Cell-surface neighbours of PD-L1 in IFNγ-treated human BLM melanoma cells: anti-PD-L1 versus isotype-control proximity biotinylation (1 to 289 of 578)

PD-L1 (CD274) is an immune checkpoint ligand that dampens T-cell responses by binding PD-1, and interferon gamma strongly induces it on tumour cells. Here, live human BLM melanoma cells pre-treated with IFNγ were labelled on ice with an anti-PD-L1 antibody carrying horseradish peroxidase through protein G. Brief exposure to biotin-phenol and hydrogen peroxide then tagged proteins within a short radius of the antibody, and the tagged proteins were captured on streptavidin. An IgG1 isotype antibody used the same way shows the background labelling that is not specific to PD-L1.

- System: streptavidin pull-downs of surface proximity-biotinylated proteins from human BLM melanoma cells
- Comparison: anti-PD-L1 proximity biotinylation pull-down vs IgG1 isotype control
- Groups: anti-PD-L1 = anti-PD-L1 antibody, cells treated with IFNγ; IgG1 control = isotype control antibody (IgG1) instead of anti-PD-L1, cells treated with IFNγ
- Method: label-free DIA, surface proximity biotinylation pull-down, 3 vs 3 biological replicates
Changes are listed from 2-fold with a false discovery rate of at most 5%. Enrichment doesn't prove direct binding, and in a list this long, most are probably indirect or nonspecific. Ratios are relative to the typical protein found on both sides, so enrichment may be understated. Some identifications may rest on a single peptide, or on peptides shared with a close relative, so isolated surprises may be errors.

Of 8112 proteins tested, 578 were enriched.

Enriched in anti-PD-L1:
- LGALS1, Galectin-1 [P09382]; 1900×, q=0.01
- ANPEP, Aminopeptidase N [P15144]; 10×, q=3e-06
- INPP5A, Inositol polyphosphate-5-phosphatase A [Q14642]; 10×, q=4e-06
- ATP1B1, Sodium/potassium-transporting ATPase subunit beta-1 [P05026]; 9×, q=3e-06
- NPTN, Neuroplastin [Q9Y639]; 8.7×, q=3e-06
- SLC44A1, Choline transporter-like protein 1 [Q8WWI5]; 8×, q=3e-06
- SLC6A9, Sodium- and chloride-dependent glycine transporter 1 [P48067]; 7.6×, q=3e-06
- LGALS3, Galectin-3 [P17931]; 7.6×, q=4e-06
- CD9, CD9 antigen [P21926]; 7.3×, q=3e-06
- ALCAM, CD166 antigen [Q13740]; 7.2×, q=3e-06
- JAM3, Junctional adhesion molecule C [Q9BX67]; 7.1×, q=6e-06
- MYADM, Myeloid-associated differentiation marker [Q96S97]; 6.8×, q=3e-05
- TNFRSF10B, Tumor necrosis factor receptor superfamily member 10B [O14763]; 6.7×, q=3e-06
- NT5E, 5'-nucleotidase [P21589]; 6.6×, q=3e-06
- LHFPL2, LHFPL tetraspan subfamily member 2 protein [Q6ZUX7]; 6.5×, q=3e-06
- TMEM154, Transmembrane protein 154 [Q6P9G4]; 6.4×, q=6e-06
- CD47, Leukocyte surface antigen CD47 [Q08722]; 6.4×, q=5e-06
- CD55, Complement decay-accelerating factor [P08174]; 6.4×, q=3e-06
- ULBP2, UL16-binding protein 2 [Q9BZM5]; 6.2×, q=5e-06
- MPZL1, Myelin protein zero-like protein 1 [O95297]; 6.1×, q=5e-06
- VEGFA, Vascular endothelial growth factor A, long form [P15692]; 6.1×, q=3e-05
- MFGE8, Lactadherin [Q08431]; 6.1×, q=4e-06
- DNASE1L1, Deoxyribonuclease-1-like 1 [P49184]; 6×, q=4e-06
- CD276, CD276 antigen [Q5ZPR3]; 6×, q=1e-05
- BCAM, Basal cell adhesion molecule [P50895]; 5.9×, q=3e-06
- CD33, Myeloid cell surface antigen CD33 [P20138]; 5.8×, q=6e-06
- RGMB, Repulsive guidance molecule B [Q6NW40]; 5.8×, q=4e-06
- CD59, CD59 glycoprotein [P13987]; 5.8×, q=5e-06
- CD58, Lymphocyte function-associated antigen 3 [P19256]; 5.7×, q=5e-06
- NECTIN1, Nectin-1 [Q15223]; 5.7×, q=3e-06
- GLIPR1, Glioma pathogenesis-related protein 1 [P48060]; 5.6×, q=3e-06
- CA12, Carbonic anhydrase 12 [O43570]; 5.6×, q=8e-06
- IL1RAP, Interleukin-1 receptor accessory protein [Q9NPH3]; 5.6×, q=3e-06
- BSG, Basigin [P35613]; 5.6×, q=6e-06
- NECTIN2, Nectin-2 [Q92692]; 5.6×, q=4e-06
- CD81, CD81 antigen [P60033]; 5.6×, q=3e-06
- SLC5A6, Sodium-dependent multivitamin transporter [Q9Y289]; 5.5×, q=3e-06
- MELTF, Melanotransferrin [P08582]; 5.5×, q=3e-06
- PACC1, Proton-activated chloride channel [Q9H813]; 5.5×, q=4e-06
- MME, Neprilysin [P08473]; 5.4×, q=3e-06
- ADAM9, Disintegrin and metalloproteinase domain-containing protein 9 [Q13443]; 5.4×, q=3e-06
- ADAM10, Disintegrin and metalloproteinase domain-containing protein 10 [O14672]; 5.4×, q=4e-06
- ICAM1, Intercellular adhesion molecule 1 [P05362]; 5.3×, q=4e-06
- BTN3A2, Butyrophilin subfamily 3 member A2 [P78410]; 5.3×, q=6e-06
- BTN3A1, Butyrophilin subfamily 3 member A1 [O00481]; 5.3×, q=3e-06
- SEMA7A, Semaphorin-7A [O75326]; 5.3×, q=3e-06
- TSPAN14, Tetraspanin-14 [Q8NG11]; 5.3×, q=4e-06
- EPHA4, Ephrin type-A receptor 4 [P54764]; 5.2×, q=4e-06
- FZD2, Frizzled-2 [Q14332]; 5.2×, q=5e-06
- EFNB1, Ephrin-B1 [P98172]; 5.2×, q=4e-06
- TLR6, Toll-like receptor 6 [Q9Y2C9]; 5.2×, q=0.0001
- PRNP, Major prion protein [P04156]; 5.1×, q=1e-05
- PDCD1LG2, Programmed cell death 1 ligand 2 [Q9BQ51]; 5.1×, q=1e-05
- IL15RA, Interleukin-15 receptor subunit alpha [Q13261]; 5.1×, q=3e-06
- B2M, Beta-2-microglobulin [P61769]; 5.1×, q=4e-06
- HFE, Hereditary hemochromatosis protein [Q30201]; 5.1×, q=9e-06
- MCAM, Cell surface glycoprotein MUC18 [P43121]; 5×, q=4e-06
- ANO6, Anoctamin-6 [Q4KMQ2]; 5×, q=3e-06
- LGALS9, Galectin-9 [O00182]; 5×, q=3e-05
- SLC16A7, Monocarboxylate transporter 2 [O60669]; 4.9×, q=3e-06
- CXADR, Coxsackievirus and adenovirus receptor [P78310]; 4.9×, q=7e-06
- ITGA6, Integrin alpha-6 [P23229]; 4.9×, q=4e-06
- ITGA10, Integrin alpha-10 [O75578]; 4.9×, q=0.003
- MEGF9, Multiple epidermal growth factor-like domains protein 9 [Q9H1U4]; 4.9×, q=3e-06
- LTBR, Tumor necrosis factor receptor superfamily member 3 [P36941]; 4.9×, q=4e-06
- CADM1, Cell adhesion molecule 1 [Q9BY67]; 4.9×, q=5e-06
- PODXL, Podocalyxin [O00592]; 4.8×, q=4e-06
- TMEM67, Meckelin [Q5HYA8]; 4.8×, q=1e-05
- EREG, Proepiregulin [O14944]; 4.8×, q=1e-05
- CD99, CD99 antigen [P14209]; 4.8×, q=2e-05
- ITFG1, T-cell immunomodulatory protein [Q8TB96]; 4.8×, q=5e-06
- ITGA3, Integrin alpha-3 [P26006]; 4.7×, q=4e-06
- ITGA1, Integrin alpha-1 [P56199]; 4.7×, q=3e-06
- SLC16A3, Monocarboxylate transporter 4 [O15427]; 4.6×, q=5e-06
- FZD5, Frizzled-5 [Q13467]; 4.6×, q=6e-06
- VASN, Vasorin [Q6EMK4]; 4.6×, q=2e-05
- NTM, Neurotrimin [Q9P121]; 4.6×, q=6e-06
- CACHD1, VWFA and cache domain-containing protein 1 [Q5VU97]; 4.6×, q=3e-06
- PLXNA2, Plexin-A2 [O75051]; 4.6×, q=3e-06
- EPHA5, Ephrin type-A receptor 5 [P54756]; 4.6×, q=4e-06
- PTK7, Inactive tyrosine-protein kinase 7 [Q13308]; 4.6×, q=5e-06
- EVI2A, Protein EVI2A [P22794]; 4.6×, q=5e-06
- CD99L2, CD99 antigen-like protein 2 [Q8TCZ2]; 4.6×, q=1e-05
- ATP1B3, Sodium/potassium-transporting ATPase subunit beta-3 [P54709]; 4.6×, q=3e-06
- NTSR1, Neurotensin receptor type 1 [P30989]; 4.5×, q=5e-06
- SCARB1, Scavenger receptor class B member 1 [Q8WTV0]; 4.5×, q=1e-05
- EPHA2, Ephrin type-A receptor 2 [P29317]; 4.5×, q=5e-06
- TMEM248, Transmembrane protein 248 [Q9NWD8]; 4.5×, q=0.0002
- SLC19A2, Thiamine transporter 1 [O60779]; 4.5×, q=4e-06
- IFNGR1, Interferon gamma receptor 1 [P15260]; 4.5×, q=3e-06
- CLDND1, Claudin domain-containing protein 1 [Q9NY35]; 4.5×, q=6e-06
- ITGA4, Integrin alpha-4 [P13612]; 4.5×, q=5e-06
- F2R, Proteinase-activated receptor 1 [P25116]; 4.5×, q=7e-06
- IL13RA1, Interleukin-13 receptor subunit alpha-1 [P78552]; 4.4×, q=8e-06
- FRRS1, Ferric-chelate reductase 1 [Q6ZNA5]; 4.4×, q=2e-05
- IL1R1, Interleukin-1 receptor type 1 [P14778]; 4.4×, q=3e-06
- SLC12A7, Solute carrier family 12 member 7 [Q9Y666]; 4.4×, q=3e-06
- ENG, Endoglin [P17813]; 4.4×, q=3e-06
- TTYH3, Protein tweety homolog 3 [Q9C0H2]; 4.4×, q=4e-06
- PLXNA1, Plexin-A1 [Q9UIW2]; 4.4×, q=4e-06
- ANTXR2, Anthrax toxin receptor 2 [P58335]; 4.4×, q=4e-06
- MUC1, Mucin-1 [P15941]; 4.4×, q=5e-06
- EVI2B, Protein EVI2B [P34910]; 4.4×, q=4e-06
- F3, Tissue factor [P13726]; 4.3×, q=1e-05
- SYPL1, Synaptophysin-like protein 1 [Q16563]; 4.3×, q=0.004
- ICAM5, Intercellular adhesion molecule 5 [Q9UMF0]; 4.3×, q=4e-06
- IL10RB, Interleukin-10 receptor subunit beta [Q08334]; 4.3×, q=2e-05
- MILR1, Allergin-1 [Q7Z6M3]; 4.3×, q=1e-05
- ECE1, Endothelin-converting enzyme 1 [P42892]; 4.3×, q=4e-06
- EFNA5, Ephrin-A5 [P52803]; 4.3×, q=0.0002
- PTPRJ, Receptor-type tyrosine-protein phosphatase eta [Q12913]; 4.2×, q=3e-06
- PTPRA, Receptor-type tyrosine-protein phosphatase alpha [P18433]; 4.2×, q=4e-06
- HYAL2, Hyaluronidase-2 [Q12891]; 4.2×, q=5e-06
- CEMIP2, Cell surface hyaluronidase CEMIP2 [Q9UHN6]; 4.2×, q=4e-06
- LGALS8, Galectin-8 [O00214]; 4.2×, q=3e-06
- C11orf24, Uncharacterized protein C11orf24 [Q96F05]; 4.2×, q=9e-06
- FAM171B, Protein FAM171B [Q6P995]; 4.2×, q=3e-06
- ITGA2, Integrin alpha-2 [P17301]; 4.2×, q=6e-06
- SELPLG, P-selectin glycoprotein ligand 1 [Q14242]; 4.2×, q=6e-06
- FZD8, Frizzled-8 [Q9H461]; 4.2×, q=1e-05
- LRRC8C, Volume-regulated anion channel subunit LRRC8C [Q8TDW0]; 4.1×, q=3e-06
- MMP14, Matrix metalloproteinase-14 [P50281]; 4.1×, q=8e-06
- NLGN2, Neuroligin-2 [Q8NFZ4]; 4.1×, q=4e-06
- BACE1, Beta-secretase 1 [P56817]; 4.1×, q=2e-05
- PROCR, Endothelial protein C receptor [Q9UNN8]; 4×, q=4e-05
- CYBC1, Cytochrome b-245 chaperone 1 [Q9BQA9]; 4×, q=4e-05
- IFNAR2, Interferon alpha/beta receptor 2 [P48551]; 4×, q=2e-05
- CD40, Tumor necrosis factor receptor superfamily member 5 [P25942]; 4×, q=1e-05
- KIRREL1, Kin of IRRE-like protein 1 [Q96J84]; 4×, q=4e-06
- BMPR2, Bone morphogenetic protein receptor type-2 [Q13873]; 4×, q=4e-06
- GAS1, Growth arrest-specific protein 1 [P54826]; 4×, q=3e-05
- PLAUR, Urokinase plasminogen activator surface receptor [Q03405]; 4×, q=1e-05
- LRRTM2, Leucine-rich repeat transmembrane neuronal protein 2 [O43300]; 4×, q=6e-06
- MET, Hepatocyte growth factor receptor [P08581]; 4×, q=5e-06
- FAM234A, Protein FAM234A [Q9H0X4]; 4×, q=6e-06
- PTPRF, Receptor-type tyrosine-protein phosphatase F [P10586]; 4×, q=7e-06
- NECTIN3, Nectin-3 [Q9NQS3]; 4×, q=9e-06
- FGFRL1, Fibroblast growth factor receptor-like 1 [Q8N441]; 4×, q=3e-06
- SLC3A2, Amino acid transporter heavy chain SLC3A2 [P08195]; 4×, q=3e-06
- FZD7, Frizzled-7 [O75084]; 4×, q=9e-06
- ATP8B1, Phospholipid-transporting ATPase IC [O43520]; 4×, q=4e-06
- CNNM4, Metal transporter CNNM4 [Q6P4Q7]; 4×, q=3e-06
- NEO1, Neogenin [Q92859]; 4×, q=6e-06
- HAPLN3, Hyaluronan and proteoglycan link protein 3 [Q96S86]; 4×, q=0.0005
- ENPP1, Ectonucleotide pyrophosphatase/phosphodiesterase family member 1 [P22413]; 3.9×, q=1e-05
- TMEM106B, Transmembrane protein 106B [Q9NUM4]; 3.9×, q=1e-05
- L1CAM, Neural cell adhesion molecule L1 [P32004]; 3.9×, q=4e-06
- LRRC8A, Volume-regulated anion channel subunit LRRC8A [Q8IWT6]; 3.9×, q=4e-06
- GOLM1, Golgi membrane protein 1 [Q8NBJ4]; 3.9×, q=4e-06
- FGFR1, Fibroblast growth factor receptor 1 [P11362]; 3.9×, q=4e-06
- TPBG, Trophoblast glycoprotein [Q13641]; 3.9×, q=1e-05
- PTPRG, Receptor-type tyrosine-protein phosphatase gamma [P23470]; 3.9×, q=4e-06
- ITGAV, Integrin alpha-V [P06756]; 3.9×, q=5e-06
- OSMR, Oncostatin-M-specific receptor subunit beta [Q99650]; 3.9×, q=5e-06
- SLC38A4, Sodium-coupled neutral amino acid transporter 4 [Q969I6]; 3.9×, q=2e-05
- DCBLD2, Discoidin, CUB and LCCL domain-containing protein 2 [Q96PD2]; 3.9×, q=8e-06
- DAG1, Dystroglycan 1 [Q14118]; 3.9×, q=6e-06
- TPP2, Tripeptidyl-peptidase 2 [P29144]; 3.8×, q=4e-06
- MICA, MHC class I polypeptide-related sequence A [Q29983]; 3.8×, q=6e-06
- SEMA6B, Semaphorin-6B [Q9H3T3]; 3.8×, q=4e-06
- LRRC8D, Volume-regulated anion channel subunit LRRC8D [Q7L1W4]; 3.8×, q=4e-06
- BTN3A3, Butyrophilin subfamily 3 member A3 [O00478]; 3.8×, q=6e-06
- SLC23A2, Solute carrier family 23 member 2 [Q9UGH3]; 3.8×, q=6e-06
- CD274, Programmed cell death 1 ligand 1 [Q9NZQ7]; 3.8×, q=4e-06
- PLXNB2, Plexin-B2 [O15031]; 3.8×, q=6e-06
- GPC6, Glypican-6 [Q9Y625]; 3.8×, q=1e-05
- SPSB1, SPRY domain-containing SOCS box protein 1 [Q96BD6]; 3.8×, q=0.0001
- MMP15, Matrix metalloproteinase-15 [P51511]; 3.8×, q=2e-05
- NEGR1, Neuronal growth regulator 1 [Q7Z3B1]; 3.8×, q=1e-05
- PTPRS, Receptor-type tyrosine-protein phosphatase S [Q13332]; 3.8×, q=5e-06
- ACVR1B, Activin receptor type-1B [P36896]; 3.7×, q=3e-06
- ADGRG6, Adhesion G-protein coupled receptor G6 [Q86SQ4]; 3.7×, q=3e-06
- SLC7A5, Large neutral amino acids transporter small subunit 1 [Q01650]; 3.7×, q=1e-05
- EPHB4, Ephrin type-B receptor 4 [P54760]; 3.7×, q=6e-06
- MMP16, Matrix metalloproteinase-16 [P51512]; 3.7×, q=0.0002
- ANTXR1, Anthrax toxin receptor 1 [Q9H6X2]; 3.7×, q=8e-06
- DDR2, Discoidin domain-containing receptor 2 [Q16832]; 3.7×, q=2e-05
- SLC22A5, Organic cation/carnitine transporter 2 [O76082]; 3.7×, q=0.0002
- FLRT2, Leucine-rich repeat transmembrane protein FLRT2 [O43155]; 3.7×, q=1e-05
- IGF2R, Cation-independent mannose-6-phosphate receptor [P11717]; 3.7×, q=5e-06
- PLXND1, Plexin-D1 [Q9Y4D7]; 3.7×, q=1e-05
- ITGB5, Integrin beta-5 [P18084]; 3.6×, q=8e-06
- LRRC8E, Volume-regulated anion channel subunit LRRC8E [Q6NSJ5]; 3.6×, q=3e-06
- ATP11C, Phospholipid-transporting ATPase IG [Q8NB49]; 3.6×, q=6e-06
- NCSTN, Nicastrin [Q92542]; 3.6×, q=3e-06
- OSTM1, Osteopetrosis-associated transmembrane protein 1 [Q86WC4]; 3.6×, q=0.0005
- ITGA5, Integrin alpha-5 [P08648]; 3.6×, q=5e-06
- CLMP, CXADR-like membrane protein [Q9H6B4]; 3.6×, q=2e-05
- ELFN2, Protein phosphatase 1 regulatory subunit 29 [Q5R3F8]; 3.6×, q=6e-06
- ZDHHC5, Palmitoyltransferase ZDHHC5 [Q9C0B5]; 3.6×, q=5e-06
- TGOLN2, Trans-Golgi network integral membrane protein 2 [O43493]; 3.5×, q=3e-05
- SDC4, Syndecan-4 [P31431]; 3.5×, q=4e-06
- TMEM79, Transmembrane protein 79 [Q9BSE2]; 3.5×, q=2e-05
- ACVR1, Activin receptor type-1 [Q04771]; 3.5×, q=8e-06
- BMPR1A, Bone morphogenetic protein receptor type-1A [P36894]; 3.5×, q=5e-06
- IFNAR1, Interferon alpha/beta receptor 1 [P17181]; 3.5×, q=6e-06
- SDCBP, Syntenin-1 [O00560]; 3.5×, q=4e-06
- CACNA2D1, Voltage-dependent calcium channel subunit alpha-2/delta-1 [P54289]; 3.5×, q=6e-06
- PCDH9, Protocadherin-9 [Q9HC56]; 3.5×, q=7e-06
- PSAP, Prosaposin [P07602]; 3.5×, q=5e-06
- CD109, CD109 antigen [Q6YHK3]; 3.5×, q=6e-06
- SGCE, Epsilon-sarcoglycan [O43556]; 3.5×, q=1e-05
- LNPEP, Leucyl-cystinyl aminopeptidase [Q9UIQ6]; 3.5×, q=6e-06
- FZD1, Frizzled-1 [Q9UP38]; 3.5×, q=3e-05
- DDR1, Epithelial discoidin domain-containing receptor 1 [Q08345]; 3.4×, q=8e-05
- SLC39A6, Zinc transporter ZIP6 [Q13433]; 3.4×, q=1e-05
- FAM171A2, Protein FAM171A2 [A8MVW0]; 3.4×, q=5e-06
- MRC2, C-type mannose receptor 2 [Q9UBG0]; 3.4×, q=2e-05
- SLC30A1, Proton-coupled zinc antiporter SLC30A1 [Q9Y6M5]; 3.4×, q=1e-05
- NCR3LG1, Natural cytotoxicity triggering receptor 3 ligand 1 [Q68D85]; 3.4×, q=6e-06
- NRG1, Pro-neuregulin-1, membrane-bound isoform [Q02297]; 3.4×, q=6e-06
- ITGB3, Integrin beta-3 [P05106]; 3.4×, q=1e-05
- KIRREL3, Kin of IRRE-like protein 3 [Q8IZU9]; 3.4×, q=7e-05
- TLR3, Toll-like receptor 3 [O15455]; 3.4×, q=1e-05
- RYK, Tyrosine-protein kinase RYK [P34925]; 3.3×, q=9e-06
- TMEM30A, Cell cycle control protein 50A [Q9NV96]; 3.3×, q=7e-06
- IL6ST, Interleukin-6 receptor subunit beta [P40189]; 3.3×, q=1e-05
- TGFBR3, Transforming growth factor beta receptor type 3 [Q03167]; 3.3×, q=2e-05
- SLC6A15, Sodium-dependent neutral amino acid transporter B(0)AT2 [Q9H2J7]; 3.3×, q=4e-06
- TSPAN4, Tetraspanin-4 [O14817]; 3.3×, q=0.0001
- CDH4, Cadherin-4 [P55283]; 3.3×, q=7e-05
- AMIGO2, Amphoterin-induced protein 2 [Q86SJ2]; 3.3×, q=7e-05
- BMI1, Polycomb complex protein BMI-1 [P35226]; 3.3×, q=4e-06
- CELSR2, Cadherin EGF LAG seven-pass G-type receptor 2 [Q9HCU4]; 3.3×, q=9e-06
- SEMA4C, Semaphorin-4C [Q9C0C4]; 3.3×, q=5e-06
- M6PR, Cation-dependent mannose-6-phosphate receptor [P20645]; 3.3×, q=3e-05
- FBXO6, F-box only protein 6 [Q9NRD1]; 3.3×, q=3e-05
- SLC39A10, Zinc transporter ZIP10 [Q9ULF5]; 3.2×, q=2e-05
- ADAM17, Disintegrin and metalloproteinase domain-containing protein 17 [P78536]; 3.2×, q=4e-06
- IL27RA, Interleukin-27 receptor subunit alpha [Q6UWB1]; 3.2×, q=9e-06
- MFAP3, Microfibril-associated glycoprotein 3 [P55082]; 3.2×, q=6e-06
- PLXNB3, Plexin-B3 [Q9ULL4]; 3.2×, q=1e-05
- CLEC2B, C-type lectin domain family 2 member B [Q92478]; 3.2×, q=1e-05
- KCNN4, Intermediate conductance calcium-activated potassium channel protein 4 [O15554]; 3.2×, q=5e-06
- ITGB4, Integrin beta-4 [P16144]; 3.2×, q=4e-06
- FZD6, Frizzled-6 [O60353]; 3.2×, q=1e-05
- CSF1, Macrophage colony-stimulating factor 1 [P09603]; 3.2×, q=3e-05
- BST2, Bone marrow stromal antigen 2 [Q10589]; 3.2×, q=3e-05
- ROBO1, Roundabout homolog 1 [Q9Y6N7]; 3.2×, q=2e-05
- IL7R, Interleukin-7 receptor subunit alpha [P16871]; 3.2×, q=3e-05
- MYORG, Myogenesis-regulating glycosidase [Q6NSJ0]; 3.2×, q=5e-06
- TFPI, Tissue factor pathway inhibitor [P10646]; 3.2×, q=2e-05
- BTN2A1, Butyrophilin subfamily 2 member A1 [Q7KYR7]; 3.2×, q=2e-05
- TSPAN5, Tetraspanin-5 [P62079]; 3.2×, q=4e-05
- NPR2, Atrial natriuretic peptide receptor 2 [P20594]; 3.2×, q=0.0003
- PLXNB1, Plexin-B1 [O43157]; 3.1×, q=5e-06
- EDNRA, Endothelin-1 receptor [P25101]; 3.1×, q=0.0009
- EFCAB14, EF-hand calcium-binding domain-containing protein 14 [O75071]; 3.1×, q=4e-06
- SLC39A14, Metal cation symporter ZIP14 [Q15043]; 3.1×, q=4e-06
- KIAA1549L, UPF0606 protein KIAA1549L [Q6ZVL6]; 3.1×, q=1e-05
- CHST3, Carbohydrate sulfotransferase 3 [Q7LGC8]; 3.1×, q=7e-06
- ERBB2, Receptor tyrosine-protein kinase erbB-2 [P04626]; 3.1×, q=5e-06
- LMLN, Leishmanolysin-like peptidase [Q96KR4]; 3.1×, q=2e-05
- INSR, Insulin receptor [P06213]; 3.1×, q=6e-06
- ARL6, ADP-ribosylation factor-like protein 6 [Q9H0F7]; 3.1×, q=0.0003
- PLAU, Urokinase-type plasminogen activator [P00749]; 3.1×, q=1e-05
- TNFRSF10A, Tumor necrosis factor receptor superfamily member 10A [O00220]; 3.1×, q=1e-05
- FAM234B, Protein FAM234B [A2RU67]; 3.1×, q=7e-06
- TMEM178B, Transmembrane protein 178B [H3BS89]; 3.1×, q=3e-05
- TENM3, Teneurin-3 [Q9P273]; 3×, q=4e-06
- SIRPA, Tyrosine-protein phosphatase non-receptor type substrate 1 [P78324]; 3×, q=0.0002
- SLC7A11, Cystine/glutamate transporter [Q9UPY5]; 3×, q=7e-06
- FAM171A1, Protein FAM171A1 [Q5VUB5]; 3×, q=4e-06
- KIAA0319L, Dyslexia-associated protein KIAA0319-like protein [Q8IZA0]; 3×, q=1e-05
- GMEB2, Glucocorticoid modulatory element-binding protein 2 [Q9UKD1]; 3×, q=2e-05
- TMEM127, Transmembrane protein 127 [O75204]; 3×, q=1e-05
- ADIPOR1, Adiponectin receptor protein 1 [Q96A54]; 3×, q=2e-05
- MOXD1, DBH-like monooxygenase protein 1 [Q6UVY6]; 3×, q=7e-05
- CTSA, Lysosomal protective protein [P10619]; 3×, q=3e-05
- ADGRL1, Adhesion G protein-coupled receptor L1 [O94910]; 3×, q=3e-05
- EPHB2, Ephrin type-B receptor 2 [P29323]; 3×, q=2e-05
- DCBLD1, Discoidin, CUB and LCCL domain-containing protein 1 [Q8N8Z6]; 3×, q=7e-06
- SERPINB7, Serpin B7 [O75635]; 3×, q=0.01
- MTX2, Metaxin-2 [O75431]; 3×, q=0.0001
- TSPAN9, Tetraspanin-9 [O75954]; 3×, q=8e-05
- EGFR, Epidermal growth factor receptor [P00533]; 3×, q=3e-05
- WNT5A, Protein Wnt-5a [P41221]; 3×, q=1e-05

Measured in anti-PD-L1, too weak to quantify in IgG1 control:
- SGCD, Delta-sarcoglycan [Q92629]; 3/3 replicates
- IGSF1, Immunoglobulin superfamily member 1 [Q8N6C5]; 3/3 replicates
- PLXNA3, Plexin-A3 [P51805]; 3/3 replicates
- CLCA2, Calcium-activated chloride channel regulator 2 [Q9UQC9]; 3/3 replicates
- CDON, Cell adhesion molecule-related/down-regulated by oncogenes [Q4KMG0]; 3/3 replicates
- LYPD6, Ly6/PLAUR domain-containing protein 6 [Q86Y78]; 3/3 replicates
- MDGA1, MAM domain-containing glycosylphosphatidylinositol anchor protein 1 [Q8NFP4]; 3/3 replicates
- FLRT3, Leucine-rich repeat transmembrane protein FLRT3 [Q9NZU0]; 3/3 replicates
- SLC4A11, Solute carrier family 4 member 11 [Q8NBS3]; 3/3 replicates
- SEMA6D, Semaphorin-6D [Q8NFY4]; 3/3 replicates
- CYB5A, Cytochrome b5 [P00167]; 3/3 replicates
- ABCA5, Cholesterol transporter ABCA5 [Q8WWZ7]; 3/3 replicates

The enriched proteins are mostly plasma-membrane and surface-anchored glycoproteins, including CD9, CD47, CD55, CD58, CD59, CD276 (B7-H3), NT5E, ALCAM, ULBP2 and IFNGR1, and PD-L1 itself is enriched as expected. CD58 is a known partner of the PD-L1 stabiliser CMTM6. Proximity labelling marks neighbours within a short distance on the membrane, so enrichment does not by itself show direct binding to PD-L1.